# 5-Hydroxyhexanoic acid

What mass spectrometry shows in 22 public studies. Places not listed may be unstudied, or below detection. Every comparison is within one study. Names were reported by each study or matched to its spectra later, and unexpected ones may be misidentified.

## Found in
- blood plasma (Homo sapiens): 9 studies
- feces (Homo sapiens): 3 studies
- blood serum (Mus musculus): 3 studies
- blood plasma (Mus musculus): 3 studies
- blood serum (Homo sapiens): 2 studies
- urine (Homo sapiens): 2 studies
- blood serum (Homo sapiens with Plasmodium falciparum): 1 study
- liver (Macaca fascicularis): 1 study
- blood serum (Macaca fascicularis): 1 study
- hepatic portal vein serum (Macaca fascicularis): 1 study
- feces (Mus musculus): 1 study
- kidney cortex (Mus musculus): 1 study
- blood plasma (Mus musculus with Plasmodium chabaudi): 1 study
- rumen fluid (Ovis aries): 1 study

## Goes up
- during COVID-19 vs before COVID-19 diagnosis, in plasma of patients with COVID-19: 1.9-fold (n=86)

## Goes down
- Plasmodium falciparum malaria vs before infection, in serum of children: 2.1-fold (n=99)
- colorectal adenoma vs healthy controls, in human feces: 2.6-fold (n=30)